## Tc00.1047053511825.80 – I/6 autoantigen, putative in Trypanosoma cruzi [Q4DQ44]

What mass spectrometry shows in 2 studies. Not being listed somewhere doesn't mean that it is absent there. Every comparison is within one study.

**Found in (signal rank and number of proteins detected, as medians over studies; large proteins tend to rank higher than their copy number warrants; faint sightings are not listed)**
* epimastigotes [#220 of 7500 (1 study)]
* amastigotes [#290 of 4700 (1 study)]
* trypomastigotes [#250 of 3400 (1 study)]
* cultured cells [#310 of 1900 (1 study)]
* cultured cells [#910 of 1900 (1 study)]